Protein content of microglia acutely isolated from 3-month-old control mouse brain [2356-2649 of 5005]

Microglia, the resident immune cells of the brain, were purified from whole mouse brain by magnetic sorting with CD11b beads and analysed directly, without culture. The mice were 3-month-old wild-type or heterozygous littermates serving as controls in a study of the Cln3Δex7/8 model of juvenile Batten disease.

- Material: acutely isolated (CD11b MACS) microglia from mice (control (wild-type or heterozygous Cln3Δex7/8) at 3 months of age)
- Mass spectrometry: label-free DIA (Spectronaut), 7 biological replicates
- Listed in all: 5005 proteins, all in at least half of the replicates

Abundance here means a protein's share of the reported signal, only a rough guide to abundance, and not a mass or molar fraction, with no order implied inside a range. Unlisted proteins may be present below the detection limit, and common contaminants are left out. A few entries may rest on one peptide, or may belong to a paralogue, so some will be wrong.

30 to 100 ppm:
- Abcb1a – ATP-dependent translocase ABCB1
- Abcf2 – ATP-binding cassette sub-family F member 2
- Abr – Active breakpoint cluster region-related protein
- Acad10 – Acyl-CoA dehydrogenase family member 10
- Acp6 – Lysophosphatidic acid phosphatase type 6
- Acsl3 – Fatty acid CoA ligase Acsl3
- Add3 – Gamma-adducin
- Adk – Adenosine kinase
- Ago2 – Protein argonaute-2
- Akr1e2 – 1,5-anhydro-D-fructose reductase
- Alg2 – Alpha-1,3/1,6-mannosyltransferase ALG2
- Apool – MICOS complex subunit Mic27
- Arap3 – Arf-GAP with Rho-GAP domain, ANK repeat and PH domain-containing protein 3
- Arfgap2 – ADP-ribosylation factor GTPase-activating protein 2
- Arhgap22 – Rho GTPase-activating protein 22
- Arhgef7 – Rho guanine nucleotide exchange factor 7
- Arpc1a – Actin-related protein 2/3 complex subunit 1A
- Atg7 – Ubiquitin-like modifier-activating enzyme ATG7
- Atp6ap1 – V-type proton ATPase subunit S1
- Atxn10 – Ataxin-10
- Babam1 – BRISC and BRCA1-A complex member 1
- Bag1 – BAG family molecular chaperone regulator 1
- Bak1 – Bcl-2 homologous antagonist/killer
- Bola2 – BolA-like protein 2
- Brcc3 – Lys-63-specific deubiquitinase BRCC36
- Capn2 – Calpain-2 catalytic subunit
- Carm1 – Histone-arginine methyltransferase CARM1
- Casp6 – Caspase-6
- Cbl – E3 ubiquitin-protein ligase CBL
- Cbx5 – Chromobox protein homolog 5
- Ccdc124 – Coiled-coil domain-containing protein 124
- Ccdc134 – Coiled-coil domain-containing protein 134
- Cdc42bpb – Serine/threonine-protein kinase MRCK beta
- Cdc73 – Parafibromin
- Cdk11b – Cyclin-dependent kinase 11B
- Cep135 – Centrosomal protein of 135 kDa
- Cfl2 – Cofilin-2
- Chmp2a – Charged multivesicular body protein 2a
- Chmp2b – Charged multivesicular body protein 2b
- Chmp5 – Charged multivesicular body protein 5
- Clip1 – CAP-Gly domain-containing linker protein 1
- Cmklr1 – Chemerin-like receptor 1
- Cmtm4 – CKLF-like MARVEL transmembrane domain-containing protein 4
- Cnot1 – CCR4-NOT transcription complex subunit 1
- Coa3 – Cytochrome c oxidase assembly factor 3 homolog, mitochondrial
- Cog6 – Conserved oligomeric Golgi complex subunit 6
- Colgalt1 – Procollagen galactosyltransferase 1
- Commd1 – COMM domain-containing protein 1
- Cops7b – COP9 signalosome complex subunit 7b
- Cplx2 – Complexin-2
- Cpox – Oxygen-dependent coproporphyrinogen-III oxidase, mitochondrial
- Cpsf4 – Cleavage and polyadenylation specificity factor subunit 4
- Creld2 – Protein disulfide isomerase Creld2
- Csnk1a1 – Casein kinase I isoform alpha
- Ctss – Cathepsin S
- Cul4b – Cullin-4B
- Cyba – Cytochrome b-245 light chain
- Dctn4 – Dynactin subunit 4
- Ddrgk1 – DDRGK domain-containing protein 1
- Ddx39a – ATP-dependent RNA helicase DDX39A
- Dnaja1 – DnaJ homolog subfamily A member 1
- Dnajb1 – DnaJ homolog subfamily B member 1
- Dnajc1 – DnaJ homolog subfamily C member 1
- Dnajc2 – DnaJ homolog subfamily C member 2
- Dst – Dystonin
- Dtd1 – D-aminoacyl-tRNA deacylase 1
- Eif2b5 – Translation initiation factor eIF2B subunit epsilon
- Eif3m – Eukaryotic translation initiation factor 3 subunit M
- Eif4g3 – Eukaryotic translation initiation factor 4 gamma 3
- Eloa – Elongin-A
- Emc8 – ER membrane protein complex subunit 8
- Eri3 – ERI1 exoribonuclease 3
- Exoc2 – Exocyst complex component 2
- Exoc3 – Exocyst complex component 3
- Exoc4 – Exocyst complex component 4
- Exosc2 – Exosome complex component RRP4
- Exosc6 – Exosome complex component MTR3
- Fabp5 – Fatty acid-binding protein 5
- Fahd2a – Oxaloacetate tautomerase Fahd2a, mitochondrial
- Fam234b – Protein FAM234B
- Fam3a – Protein FAM3A
- Fam3c – Protein FAM3C
- Fkbp8 – Peptidyl-prolyl cis-trans isomerase FKBP8
- Foxk1 – Forkhead box protein K1
- Frg1 – Protein FRG1
- Fundc2 – FUN14 domain-containing protein 2
- Gab2 – GRB2-associated-binding protein 2
- Gabarap – Gamma-aminobutyric acid receptor-associated protein
- Ggps1 – Geranylgeranyl pyrophosphate synthase
- Ghdc – GH3 domain-containing protein
- Gmds – GDP-mannose 4,6 dehydratase
- Gna15 – Guanine nucleotide-binding protein subunit alpha-15
- Gng2 – Guanine nucleotide-binding protein G(I)/G(S)/G(O) subunit gamma-2
- Gng5 – Guanine nucleotide-binding protein G(I)/G(S)/G(O) subunit gamma-5
- Gorasp1 – Golgi reassembly-stacking protein 1
- Gorasp2 – Golgi reassembly-stacking protein 2
- Gosr2 – Golgi SNAP receptor complex member 2
- Gpaa1 – GPI-anchor transamidase component GPAA1
- Gtf2b – Transcription initiation factor IIB
- Gtf2f1 – General transcription factor IIF subunit 1
- Gyg1 – Glycogenin-1
- Heatr6 – HEAT repeat-containing protein 6
- Hfe – Hereditary hemochromatosis protein homolog
- Hgsnat – Heparan-alpha-glucosaminide N-acetyltransferase
- Hmgn1 – Non-histone chromosomal protein HMG-14
- Hpca – Neuron-specific calcium-binding protein hippocalcin
- Hs1bp3 – HCLS1-binding protein 3
- Hvcn1 – Voltage-gated hydrogen channel 1
- Hypk – Huntingtin-interacting protein K
- Icam1 – Intercellular adhesion molecule 1
- Inpp5f – Phosphatidylinositide phosphatase SAC2
- Itgb3 – Integrin beta-3
- Jak1 – Tyrosine-protein kinase JAK1
- Jam3 – Junctional adhesion molecule C
- Jpt1 – Jupiter microtubule associated homolog 1
- Kcnj13 – Inward rectifier potassium channel 13
- Kdm1a – Lysine-specific histone demethylase 1A
- Kdm3b – Lysine-specific demethylase 3B
- Khdrbs3 – KH domain-containing, RNA-binding, signal transduction-associated protein 3
- Kif2a – Kinesin-like protein KIF2A
- Klc2 – Kinesin light chain 2
- Kpna1 – Importin subunit alpha-5
- Krt18 – Keratin, type I cytoskeletal 18
- Lage3 – EKC/KEOPS complex subunit Lage3
- Letmd1 – LETM1 domain-containing protein 1
- Lin7a – Protein lin-7 homolog A
- Lipe – Hormone-sensitive lipase
- Lman2l – VIP36-like protein
- Lnpep – Leucyl-cystinyl aminopeptidase
- Lrch4 – Leucine-rich repeat and calponin homology domain-containing protein 4
- Lyrm4 – LYR motif-containing protein 4
- Macrod1 – ADP-ribose glycohydrolase MACROD1
- Man1a1 – Mannosyl-oligosaccharide 1,2-alpha-mannosidase IA
- Map6 – Microtubule-associated protein 6
- Mapkapk2 – MAP kinase-activated protein kinase 2
- Mccc2 – Methylcrotonoyl-CoA carboxylase beta chain, mitochondrial
- Mertk – Tyrosine-protein kinase Mer
- Mfn2 – Mitofusin-2
- Mgll – Monoglyceride lipase
- Mien1 – Migration and invasion enhancer 1
- Mink1 – Misshapen-like kinase 1
- Mmaa – Methylmalonic aciduria type A homolog, mitochondrial
- Mmgt1 – ER membrane protein complex subunit 5
- Mms19 – MMS19 nucleotide excision repair protein homolog
- Mon2 – Protein MON2 homolog
- Mpo – Myeloperoxidase
- Mthfd1l – Monofunctional C1-tetrahydrofolate synthase, mitochondrial
- Mthfs – 5-formyltetrahydrofolate cyclo-ligase
- Mtmr6 – Phosphatidylinositol-3,5-bisphosphate 3-phosphatase MTMR6
- Mtmr9 – Myotubularin-related protein 9
- Mtnd4 – NADH-ubiquinone oxidoreductase chain 4
- Naa50 – N-alpha-acetyltransferase 50
- Nceh1 – Neutral cholesterol ester hydrolase 1
- Ndufv3 – NADH dehydrogenase [ubiquinone] flavoprotein 3, mitochondrial
- Nek9 – Serine/threonine-protein kinase Nek9
- Nf2 – Merlin
- Nfkb1 – Nuclear factor NF-kappa-B p105 subunit
- Nhlrc3 – NHL repeat-containing protein 3
- Nif3l1 – NIF3-like protein 1
- Nqo2 – Ribosyldihydronicotinamide dehydrogenase [quinone]
- Nudcd2 – NudC domain-containing protein 2
- Nudt2 – Bis(5'-nucleosyl)-tetraphosphatase [asymmetrical]
- Nup107 – Nuclear pore complex protein Nup107
- Nup133 – Nuclear pore complex protein Nup133
- Nxf1 – Nuclear RNA export factor 1
- Oard1 – ADP-ribose glycohydrolase OARD1
- Oxr1 – Oxidation resistance protein 1
- P2rx4 – P2X purinoceptor 4
- Pacc1 – Proton-activated chloride channel
- Pbdc1 – Protein PBDC1
- Pcif1 – mRNA (2'-O-methyladenosine-N(6)-)-methyltransferase
- Pcsk1n – ProSAAS
- Pcyox1l – Prenylcysteine oxidase 1-like
- Pdlim4 – PDZ and LIM domain protein 4
- Pef1 – Peflin
- Pfkm – ATP-dependent 6-phosphofructokinase, muscle type
- Pigk – GPI-anchor transamidase
- Pigs – GPI-anchor transamidase component PIGS
- Pitpnc1 – Cytoplasmic phosphatidylinositol transfer protein 1
- Plcl1 – Inactive phospholipase C-like protein 1
- Plcl2 – Inactive phospholipase C-like protein 2
- Plrg1 – Pleiotropic regulator 1
- Pmpca – Mitochondrial-processing peptidase subunit alpha
- Pold1 – DNA polymerase delta catalytic subunit
- Polr2c – DNA-directed RNA polymerase II subunit RPB3
- Polr2g – DNA-directed RNA polymerase II subunit RPB7
- Ppig – Peptidyl-prolyl cis-trans isomerase G
- Ppil1 – Peptidyl-prolyl cis-trans isomerase-like 1
- Ppox – Protoporphyrinogen oxidase
- Ppp1r12c – Protein phosphatase 1 regulatory subunit 12C
- Ppp2r5e – Serine/threonine-protein phosphatase 2A 56 kDa regulatory subunit epsilon isoform
- Ppp3cb – Serine/threonine-protein phosphatase 2B catalytic subunit beta isoform
- Ppp4c – Serine/threonine-protein phosphatase 4 catalytic subunit
- Ppp4r2 – Serine/threonine-protein phosphatase 4 regulatory subunit 2
- Ppp4r3a – Serine/threonine-protein phosphatase 4 regulatory subunit 3A
- Ppp6r3 – Serine/threonine-protein phosphatase 6 regulatory subunit 3
- Prkag1 – 5'-AMP-activated protein kinase subunit gamma-1
- Prkce – Protein kinase C epsilon type
- Prp4k – Serine/threonine-protein kinase PRP4 homolog
- Ptgr1 – Prostaglandin reductase 1
- Ptk2b – Protein-tyrosine kinase 2-beta
- Ptpn23 – Tyrosine-protein phosphatase non-receptor type 23
- Pyhin1 – Pyrin and HIN domain-containing protein 1
- Pym1 – Partner of Y14 and mago
- Q9D937 – Uncharacterized protein C11orf98 homolog
- Rabep2 – Rab GTPase-binding effector protein 2
- Rac3 – Ras-related C3 botulinum toxin substrate 3
- Rasal3 – RAS protein activator like-3
- Rbbp5 – Retinoblastoma-binding protein 5
- Rbm22 – Pre-mRNA-splicing factor RBM22
- Rbm26 – RNA-binding protein 26
- Rbm27 – RNA-binding protein 27
- Rbm7 – RNA-binding protein 7
- Rbx1 – E3 ubiquitin-protein ligase RBX1
- Rheb – GTP-binding protein Rheb
- Rigi – Antiviral innate immune response receptor RIG-I
- Rimoc1 – RAB7A-interacting MON1-CCZ1 complex subunit 1
- Rnf2 – E3 ubiquitin-protein ligase RING2
- Rnf213 – E3 ubiquitin-protein ligase RNF213
- Rock1 – Rho-associated protein kinase 1
- Rpa1 – Replication protein A 70 kDa DNA-binding subunit
- Rpa2 – Replication protein A 32 kDa subunit
- Rps6kb2 – Ribosomal protein S6 kinase beta-2
- Rras2 – Ras-related protein R-Ras2
- Rsl1d1 – Ribosomal L1 domain-containing protein 1
- Saraf – Store-operated calcium entry-associated regulatory factor
- Scamp5 – Secretory carrier-associated membrane protein 5
- Scoc – Short coiled-coil protein
- Sdcbp – Syntenin-1
- Sdhd – Succinate dehydrogenase [ubiquinone] cytochrome b small subunit, mitochondrial
- Sephs2 – Selenide, water dikinase 2
- Sepsecs – O-phosphoseryl-tRNA(Sec) selenium transferase
- Serinc3 – Serine incorporator 3
- Serpine2 – Glia-derived nexin
- Sf3a2 – Splicing factor 3A subunit 2
- Sfxn5 – Sideroflexin-5
- Sh3bp2 – SH3 domain-binding protein 2
- Slc4a10 – Sodium-driven chloride bicarbonate exchanger
- Smad3 – Mothers against decapentaplegic homolog 3
- Smap – Small acidic protein
- Smap1 – Stromal membrane-associated protein 1
- Smarcd2 – SWI/SNF-related matrix-associated actin-dependent regulator of chromatin subfamily D member 2
- Snca – Alpha-synuclein
- Snf8 – Vacuolar-sorting protein SNF8
- Snrpf – Small nuclear ribonucleoprotein F
- Snx29 – Sorting nexin-29
- Son – Protein SON
- Srcin1 – SRC kinase signaling inhibitor 1
- Stab1 – Stabilin-1
- Stat3 – Signal transducer and activator of transcription 3
- Stim1 – Stromal interaction molecule 1
- Syap1 – Synapse-associated protein 1
- Synj1 – Synaptojanin-1
- Synj2bp – Synaptojanin-2-binding protein
- Tanc2 – Protein TANC2
- Tap2 – Antigen peptide transporter 2
- Tbc1d15 – TBC1 domain family member 15
- Tbck – TBC domain-containing protein kinase-like protein
- Tbl2 – Transducin beta-like protein 2
- Tes – Testin
- Tfe3 – Transcription factor E3
- Thoc1 – THO complex subunit 1
- Thoc6 – THO complex subunit 6 homolog
- Thoc7 – THO complex subunit 7 homolog
- Tmem104 – Transmembrane protein 104
- Tmem11 – Transmembrane protein 11, mitochondrial
- Tmem256 – Transmembrane protein 256
- Tmx2 – Thioredoxin-related transmembrane protein 2
- Tox4 – TOX high mobility group box family member 4
- Tprg1l – Tumor protein p63-regulated gene 1-like protein
- Tra2a – Transformer-2 protein homolog alpha
- Trappc1 – Trafficking protein particle complex subunit 1
- Trappc6b – Trafficking protein particle complex subunit 6B
- Trim25 – E3 ubiquitin/ISG15 ligase TRIM25
- Trmt6 – tRNA (adenine(58)-N(1))-methyltransferase non-catalytic subunit TRM6
- Tut7 – Terminal uridylyltransferase 7
- Uba6 – Ubiquitin-like modifier-activating enzyme 6
- Ubap2l – Ubiquitin-associated protein 2-like
- Ube2g2 – Ubiquitin-conjugating enzyme E2 G2
- Ube2v2 – Ubiquitin-conjugating enzyme E2 variant 2
- Ubr4 – E3 ubiquitin-protein ligase UBR4
- Usf1 – Upstream stimulatory factor 1
- Usp4 – Ubiquitin carboxyl-terminal hydrolase 4
- Vamp2 – Vesicle-associated membrane protein 2
- Wdr33 – pre-mRNA 3' end processing protein WDR33
- Wdr37 – WD repeat-containing protein 37
- Wtap – Pre-mRNA-splicing regulator WTAP
- Ylpm1 – YLP motif-containing protein 1
- Zc3h15 – Zinc finger CCCH domain-containing protein 15
- Zc3hav1 – Zinc finger CCCH-type antiviral protein 1
- Znf22 – Zinc finger protein 22
- Znf385a – Zinc finger protein 385A
- Znf512 – Zinc finger protein 512
- Zranb2 – Zinc finger Ran-binding domain-containing protein 2